Title: Polyamine-modulated factor 1 (PMF1), Homo sapiens

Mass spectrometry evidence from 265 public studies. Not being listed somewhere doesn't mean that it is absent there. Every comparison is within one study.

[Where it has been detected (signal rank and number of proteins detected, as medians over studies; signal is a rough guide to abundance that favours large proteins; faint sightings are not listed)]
Merkel cell carcinoma xenograft tumor (Homo sapiens with Mus musculus) | no. 2000 of 11000 (1 study)
Flp-In 293 cells | no. 2200 of 7700 (1 study)
T-ALL cells | no. 2300 of 7500 (1 study)
bone marrow plasma cells | no. 2200 of 5900 (1 study)
BeWo b30 cells | no. 1900 of 4000 (1 study)
OCI-Ly1 cells | no. 2700 of 7900 (1 study)
chronic lymphocytic leukemia cells | no. 1900 of 4000 (2 studies, 1300 to 2600)
HMC3 cells | no. 2700 of 8100 (2 studies, 2600 to 2900)
NCI-H660 cells | no. 3000 of 9500 (1 study)
VL-17A cells | no. 2400 of 6100 (1 study)
MD55A3 cells | no. 2900 of 7700 (1 study)
LGG275 astrocytoma cells | no. 2600 of 5300 (1 study)
22Rv1 cells | no. 2900 of 6700 (3 studies, 2500 to 3600)
A2780 cells | no. 3100 of 7600 (2 studies, 2800 to 3500)
DAOY cells | no. 3000 of 7000 (1 study)
Ewing sarcoma xenograft tumors (Homo sapiens with Mus musculus) | no. 2700 of 5600 (1 study)
fibroblasts | no. 3300 of 7600 (1 study)
neural progenitor cells | no. 3200 of 7300 (3 studies, 2000 to 3500)
mobilized peripheral blood CD34+ cells | no. 3500 of 8300 (1 study)
medulloblastoma tumor | no. 3500 of 8300 (1 study)
MM.1S cells | no. 3200 of 6800 (5 studies, 2600 to 4400)
AC16 cells | no. 3100 of 6500 (2 studies, 3000 to 3200)
lymphoma cell lines | no. 3700 of 9100 (1 study)
HEK293T cells | no. 3300 of 7100 (16 studies, middle half 2700 to 3700)
SW620 cells | no. 3500 of 7900 (1 study)
neutrophils | no. 2800 of 5000 (1 study)
A375 cells | no. 3500 of 7400 (4 studies, 2800 to 4500)
leukemic stem/progenitor cells | no. 3600 of 7800 (1 study)
peripheral blood AML blasts | no. 3000 of 5500 (1 study)
NT2-D1 cells | no. 2800 of 4800 (1 study)
SW480 cells | no. 3800 of 8500 (3 studies, 1100 to 4000)
Jurkat cells | no. 3500 of 7100 (10 studies, middle half 2800 to 4100)
AML cells | no. 3200 of 6000 (3 studies, 3100 to 4100)
PeTa cells | no. 2600 of 3700 (1 study)
colon cancer cells | no. 3300 of 6100 (1 study)
dermal microvascular endothelial cells | no. 3400 of 6500 (1 study)
143B cells | no. 2900 of 4500 (1 study)
HEK293 Flp-In cells | no. 3900 of 8400 (1 study)
CD34+ hematopoietic stem/progenitor cells | no. 3600 of 7000 (1 study)
COR-L24 cells | no. 4000 of 8500 (1 study)
MCF-7 cells | no. 3800 of 7700 (8 studies, middle half 3500 to 5300)
HAP1 cells | no. 3800 of 7600 (5 studies, 2600 to 4000)
iPSC-derived midbrain dopaminergic neurons | no. 3600 of 6800 (2 studies, 2900 to 4300)
AMO-1 cells | no. 3200 of 5300 (1 study)
colorectal cancer organoids | no. 3400 of 6200 (1 study)
HL-60 cells | no. 3300 of 5900 (1 study)
K562 cells | no. 3700 of 6900 (12 studies, middle half 3400 to 3900)
SUM159PT cells | no. 3600 of 6800 (2 studies, 2800 to 4500)
stem cell-derived islets | no. 3000 of 4700 (1 study)
OPM-2 cells | no. 4000 of 8100 (1 study)
iPSC-derived macrophages | no. 4300 of 9100 (1 study)
DLD-1 cells | no. 4300 of 9300 (2 studies, 4200 to 4400)
CD4+ T cells | no. 3900 of 7700 (1 study)
SEM cells | no. 4100 of 8100 (1 study)
MEG-01 cells | no. 3900 of 7400 (1 study)
U2OS cells | no. 3900 of 7600 (7 studies, 3200 to 5400)
induced pluripotent stem cells | no. 4000 of 7900 (9 studies, middle half 3900 to 4900)
LNCaP cells | no. 4000 of 7700 (2 studies, 3800 to 4100)
HEK293 cells | no. 3900 of 7300 (21 studies, middle half 2800 to 4600)
medulloblastoma | no. 4000 of 7700 (2 studies, 3400 to 4500)
Ramos cells | no. 3700 of 6600 (1 study)
iPSC-derived cardiomyocytes | no. 4200 of 8500 (2 studies, 4000 to 4400)
peripheral blood leukemia cells | no. 3400 of 5500 (1 study)
H460 cells | no. 3700 of 6500 (1 study)
PC-3 cells | no. 4000 of 7500 (4 studies, 2900 to 5100)
iPSC-derived astrocytes | no. 3400 of 5200 (1 study)
A549 cells (Homo sapiens with Influenza B virus) | no. 3400 of 5300 (1 study)
SH-SY5Y cells | no. 4500 of 9000 (6 studies, 3200 to 5400)
KYSE-270 cells | no. 4300 of 8300 (1 study)
MDA-MB-231-LM2 cells | no. 3500 of 5600 (1 study)
LP-1 cells | no. 4300 of 8100 (1 study)
PANC-1 cells | no. 4000 of 7200 (4 studies, 3400 to 5100)
293T cells (Homo sapiens with Severe acute respiratory syndrome coronavirus 2) | no. 4200 of 7600 (1 study)
prostate cancer cells | no. 4100 of 7100 (3 studies, 980 to 4300)
A549 cells (Homo sapiens with Influenza A virus) | no. 4000 of 7100 (2 studies, 3100 to 5000)
293T cells | no. 4200 of 7600 (1 study)
left ventricle | no. 4000 of 6700 (2 studies, 3400 to 4600)
skin tumor | no. 3900 of 6500 (1 study)
BE(2)-C cells | no. 4200 of 7400 (1 study)
embryonic stem cells | no. 4700 of 9300 (2 studies, 4200 to 5200)
BT-474 cells | no. 3800 of 6100 (3 studies, 3700 to 3900)
QBI-293 cells | no. 4100 of 7000 (1 study)
hESC-derived organoids | no. 4200 of 7200 (1 study)
PLB-985 cells | no. 3800 of 5900 (1 study)
NALM-6 cells | no. 4500 of 8100 (1 study)
GSC456 glioblastoma stem cells | no. 4200 of 7000 (1 study)
THP-1 cells | no. 3900 of 6300 (4 studies, 3600 to 4200)
T47D cells | no. 3800 of 5700 (2 studies, 3700 to 3800)
MDA-MB-231 cells | no. 4400 of 7700 (7 studies, 1700 to 5800)
SK-N-BE(2) cells | no. 4100 of 6800 (2 studies, 3800 to 4400)
KG-1a cells | no. 3900 of 6000 (1 study)
HEL cells | no. 3700 of 5500 (1 study)
cultured breast cell line | no. 4200 of 6900 (1 study)
differentiated neural progenitor cells | no. 3900 of 5900 (1 study)
MIA PaCa-2 cells | no. 4200 of 7000 (1 study)
mesenchymal stem cells | no. 4400 of 7500 (1 study)
KG-1 cells | no. 3900 of 6000 (1 study)
memory T cells | no. 3800 of 5500 (1 study)
A-498 cells | no. 4400 of 7400 (1 study)
naive T cells | no. 3700 of 5400 (1 study)
melanoma cells | no. 4400 of 7400 (1 study)
telencephalic organoids | no. 3900 of 5900 (1 study)
OCI-AML5 cells | no. 3900 of 5900 (1 study)
SNU-C5 cells | no. 4600 of 8000 (1 study)
SET-2 cells | no. 4000 of 5900 (1 study)
1321N1 cells | no. 5400 of 11000 (1 study)
NB4 cells | no. 4000 of 6000 (1 study)
SNU-C5 cells (Homo sapiens with Escherichia coli) | no. 5000 of 9100 (1 study)
Hep3B2.1-7 cells | no. 4200 of 6600 (1 study)
RC-K8 cells | no. 4600 of 7800 (1 study)
HMy2.C1R cells | no. 4600 of 7700 (1 study)
Mono-Mac-6 cells | no. 4100 of 6000 (1 study)
double-positive cells | no. 4000 of 5800 (1 study)
D283 Med cells | no. 5200 of 9600 (1 study)
HaCaT cells | no. 5100 of 9000 (2 studies, 5000 to 5200)
cancer cell lines | no. 4500 of 6900 (2 studies, 4200 to 4700)
embryoid bodies | no. 5200 of 9500 (1 study)
PSN1 cells | no. 5100 of 8900 (1 study)
Huh7 cells (Homo sapiens with Severe acute respiratory syndrome coronavirus 2) | no. 4700 of 7600 (1 study)
OCI-AML2 cells | no. 4200 of 6100 (1 study)
iPSC-derived midbrain progenitor cells | no. 4400 of 6700 (1 study)
EBC-1 cells | no. 4600 of 7100 (1 study)
HCT116 cells | no. 4800 of 7600 (8 studies, middle half 4500 to 5200)
BT-549 cells | no. 4800 of 7500 (1 study)
1BR3-hTERT cells | no. 4800 of 7400 (1 study)
EA.hy926 cells | no. 4900 of 7900 (2 studies, 4300 to 5600)
MV4-11 cells | no. 5100 of 8400 (2 studies, 4300 to 5900)
iPSC-derived cardiac cells | no. 4600 of 6800 (1 study)
colon organoids | no. 4800 of 7500 (1 study)
KM12 cells | no. 4600 of 6700 (1 study)
SNU-423 cells | no. 4500 of 6600 (1 study)
WM239A cells | no. 4700 of 7100 (1 study)
JJN-3 cells | no. 5200 of 8400 (1 study)
Ewing sarcoma cells | no. 4800 of 7300 (1 study)
Caco-2 cells (Homo sapiens with Severe acute respiratory syndrome coronavirus 2) | no. 4800 of 7400 (1 study)
breast tumor | no. 4600 of 6700 (1 study)
TT cells | no. 5100 of 8100 (1 study)
Huh7 cells | no. 5000 of 7900 (6 studies, 3900 to 5900)
LNCaP AI cells | no. 4600 of 6700 (1 study)
MCF10A cells | no. 5200 of 8400 (2 studies, 4600 to 5800)
LPS141 cells | no. 4600 of 6600 (1 study)
Caco-2 cells | no. 4900 of 7400 (1 study)
Flp-In T-REx 293 cells | no. 5200 of 8300 (1 study)
HepG2 cells | no. 5200 of 8200 (8 studies, middle half 4000 to 5400)
gastric cancer cell lines | no. 5000 of 7500 (1 study)
MEL202 R625G-DEG cells | no. 5200 of 7900 (1 study)
foreskin fibroblasts | no. 5500 of 9000 (1 study)
T-REx-293 cells | no. 5500 of 8900 (1 study)
HFFF-TERT fibroblasts (Homo sapiens with human cytomegalovirus) | no. 5000 of 7300 (1 study)
glioblastoma cells | no. 5400 of 8700 (2 studies, 4600 to 6300)
A549 cells | no. 5400 of 8200 (5 studies, 4100 to 6400)
SU.86.86 cells | no. 5300 of 7900 (1 study)
Calu-3 cells | no. 5100 of 7400 (1 study)
NCI-H929 cells | no. 5600 of 8500 (1 study)
aortic endothelial cells | no. 5600 of 8600 (1 study)
ARPE-19 cells | no. 5500 of 8300 (1 study)
HT-29 cells | no. 5900 of 9100 (3 studies, 3300 to 6400)
lentoid bodies | no. 5800 of 8700 (1 study)
SK-MEL-28 cells | no. 6600 of 11000 (1 study)
HUVEC | no. 5800 of 8500 (1 study)
lung | no. 5900 of 8800 (1 study)
brain endothelial cells | no. 5900 of 8500 (1 study)
colorectal tumor | no. 6600 of 10000 (1 study)
MDA-MB-468 cells | no. 7200 of 11000 (1 study)

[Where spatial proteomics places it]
nucleus | U2OS cells, NCI-H1568 cells, NCI-H2009 cells, NCI-H727 cells, Flp-In 293 cells

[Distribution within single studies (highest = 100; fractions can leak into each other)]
COR-L24 cells 100, KYSE-270 cells 75, TT cells 46, SU.86.86 cells 32
HEK293T cells 100, Jurkat cells 93, CAL-33 cells 56, SK-N-AS cells 38
PH5CH hepatocytes 100, SNU-387 cells 73, Hep3B cells 70, Huh7 cells 41, down to SNU-182 cells 19
PH5CH cells 100, PH5CM-LTb1 cells 91, PH5CH-LTm cells 81, SNU-387 cells 72, down to PLC/PRF/5 cells 19
fractions of neural stem cells: nucleus 100, whole 53, cytosol 48

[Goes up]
ancestral SARS-CoV-2 (7 days) vs UV-inactivated ancestral virus — human Calu-3 lung adenocarcinoma cells — 1.4x (n=3)
ancestral SARS-CoV-2 (7 days) vs not infected — human Calu-3 lung adenocarcinoma cells — 1.5x (n=3)
alpha variant SARS-CoV-2 (7 days) vs not infected — human Calu-3 lung adenocarcinoma cells — 1.7x (n=3)
Httex1 72Q vs Httex1 16Q — urea-soluble insoluble fraction of human HEK293 cells transfected with huntingtin exon 1 constructs — 2.6x (n=3)
MG132 (from 2 h after infection) vs no MG132, in vaccinia virus infection at 12 h — human HFFF-TERT fibroblasts — 1.6x (n=3)
8 uM Bortezomib (4 h) vs untreated, proliferative cells — human IMR90 lung fibroblasts — 1.6x (n=4)
8 uM Bortezomib (4 h) vs untreated, senescent cells — human IMR90 lung fibroblasts — 1.8x (n=4)
iPSC 201B7 vs parental dermal fibroblasts — human induced pluripotent stem cells 201B7 vs human dermal fibroblasts HDF1388 in culture — 3.1x (n=3)
chronic BRAF-inhibitor resistant vs parental, both DMSO-treated — human K029A melanoma cells — 2.9x (n=3)
5 uM brequinar (7 days) vs DMSO — human PaTu-8902 pancreatic cancer cells — 1.5x (n=3)

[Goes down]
6 Gy irradiation (48 h) vs untreated, in PBRM1 knockout cells — human 1BR3-hTERT immortalized fibroblasts — 1.8x (n=2)
bleomycin (60 ug/mL, 72 h) vs DMSO control — human A549 lung adenocarcinoma cells — 2.2x (n=5)
EBV infection (2 days) vs uninfected — primary B cells isolated from human peripheral blood and cultured — 1.6x (n=3)
EBV infection (4 days) vs uninfected — primary B cells isolated from human peripheral blood and cultured — 2.2x (n=3)
EBV infection (7 days) vs uninfected — primary B cells isolated from human peripheral blood and cultured — 2x (n=3)
EBV infection (14 days) vs uninfected — primary B cells isolated from human peripheral blood and cultured — 2.5x (n=3)
EBV infection (28 days) vs uninfected — primary B cells isolated from human peripheral blood and cultured — 2.3x (n=3)
interferon gamma (600 ng/ml, 48 h) vs DMSO vehicle control — colorectal cancer patient-derived organoid cells expanded in culture — 1.5x (n=3)
5 µM FRB56 vs untreated — patient-derived GNS166 glioma stem cells cultured as adherent neural stem cell cultures — 1.6x (n=4)
gefitinib-resistant HCC827/GR vs parental HCC827 — human HCC827 lung adenocarcinoma cells — 1.8x (n=3)
replicative senescence vs proliferative cells — human IMR90 lung fibroblasts — 1.9x (n=4)
Ngn2-induced neurons (18 days) vs hiPSCs — human hiPSC-derived Ngn2-induced neurons vs human hiPSCs — 6.3x (n=2)
day 8 vs day 0 of neuronal differentiation — H9 human embryonic stem cells differentiating into induced neurons by NGN2 induction — 1.5x (n=2)
day 10 vs day 0 of neuronal differentiation — H9 human embryonic stem cells differentiating into induced neurons by NGN2 induction — 1.9x (n=2)
day 7 of neuronal induction vs undifferentiated iPSCs — human iPSC-derived cells carrying doxycycline-inducible NGN2, cultured feeder-free — 2.9x (n=3)
day 14 of neuronal induction vs undifferentiated iPSCs — human iPSC-derived cells carrying doxycycline-inducible NGN2, cultured feeder-free — 2x (n=3)
day 11 of differentiation vs day 0 iPSCs — human Ff-I01 iPSCs differentiated into hepatocyte-like cells in 2D culture — 1.4x (n=3)
day 13 of differentiation vs day 0 iPSCs — human Ff-I01 iPSCs differentiated into hepatocyte-like cells in 2D culture — 1.7x (n=3)
day 17 of differentiation vs day 0 iPSCs — human Ff-I01 iPSCs differentiated into hepatocyte-like cells in 2D culture — 1.8x (n=2)
day 21 of differentiation vs day 0 iPSCs — human Ff-I01 iPSCs differentiated into hepatocyte-like cells in 2D culture — 2.5x (n=3)
MALAT1 knockdown vs negative control — human LM3 hepatocellular carcinoma cells — 1.9x (n=3)
10 nM R1881 vs ethanol vehicle — human LNCaP cells grown in charcoal-stripped serum medium — 2.4x (n=3)
A-83-01 vs no inhibitor, both with TGFb — human LX2 hepatic stellate cells — 2x (n=3)
palbociclib (7 days) vs DMSO, in serum-containing medium — human MDA-MB-231 breast cancer cells — 1.8x (n=2)
palbociclib (7 days) vs DMSO, serum-free medium for the last 24 h — human MDA-MB-231 breast cancer cells — 1.8x (n=3)
day 59 duct-like organoids vs day 13 pancreatic progenitors — pancreatic cells differentiated in vitro from human embryonic stem cell line HUES8 — 1.6x (n=3)
β-boswellic acid (50 µM, 48 h) vs untreated — human PC-3 prostate cancer cells — 1.7x (n=3)
day 3 vs day 0 of neuronal induction, 2D culture — human ReNcell neural stem cells differentiated into neurons — 1.6x (n=2)
day 8 vs day 0 of neuronal induction, 2D culture — human ReNcell neural stem cells differentiated into neurons — 1.7x (n=2)
day 18 vs day 0 of neuronal induction, 3D culture — human ReNcell neural stem cells differentiated into neurons — 1.7x (n=2)
retinoic acid in 3% FBS for 6 days vs undifferentiated — human SH-SY5Y neuroblastoma cells — 1.5x (n=3)
differentiation for 10 days vs undifferentiated, wild type — human SH-SY5Y neuroblastoma cells — 3x (n=3)
day 60 vs day 40 — intact dorsal forebrain-enriched telencephalic organoids grown from human H9 embryonic stem cells — 1.3x (n=3)
day 90 vs day 60 — intact dorsal forebrain-enriched telencephalic organoids grown from human H9 embryonic stem cells — 1.5x (n=3)
Nutlin-3a (24 h) vs DMSO, in parental cells — human U2OS osteosarcoma cells — 1.6x (n=10)
laminar shear stress vs static — human umbilical vein endothelial cells (HUVEC) cultured under flow or static conditions — 2.1x (n=4)
aging vs control — human WI-38 fibroblast cells — 3.2x

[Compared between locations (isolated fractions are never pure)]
nucleus vs cytosol, resting cells — Homo sapiens CD4+ T cells — 2.9x higher (n=3)
FOXJ1-positive vs FOXJ1-negative epithelium — laser-microdissected epithelial cells from human fallopian tube lesions and high-grade serous carcinoma — 1.5x lower (n=25)
HepG2 cells vs PH5CH hepatocytes — Homo sapiens — 4x lower (n=3)
HLE cells vs PH5CH hepatocytes — Homo sapiens — 2.6x lower (n=3)
nucleus vs whole cell input — human neural stem cells — 1.9x higher (n=4)
nucleus vs cytosol — human neural stem cells — 2x higher (n=4)
hSYN1::dTomato+ neurons vs SOX2::EGFP+ progenitors at day 60 — Homo sapiens — 1.9x lower (n=3)
hSYN1::dTomato+ neurons vs SOX2::EGFP+ progenitors at day 90 — Homo sapiens — 1.6x lower (n=3)
hSYN1::dTomato+ neurons vs SOX2::EGFP+ progenitors at day 120 — Homo sapiens — 1.8x lower (n=3)
PC3 vs 22RV1 cells, both vehicle controls in full medium — Homo sapiens — 2.2x lower (n=2)